== Oryza sativa NADH:ubiquinone reductase (non-electrogenic) (P0009H10.17-1) ==

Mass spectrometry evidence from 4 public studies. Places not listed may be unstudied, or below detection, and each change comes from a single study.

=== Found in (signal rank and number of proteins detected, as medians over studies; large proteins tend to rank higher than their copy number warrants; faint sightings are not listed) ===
* seedling | #1300 of 4200 (1 study)
* leaf | #2000 of 7800 (3 studies, 1100 to 4000)

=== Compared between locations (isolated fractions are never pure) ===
* Oryza sativa; seed vs leaf: 2.2x lower (n=3)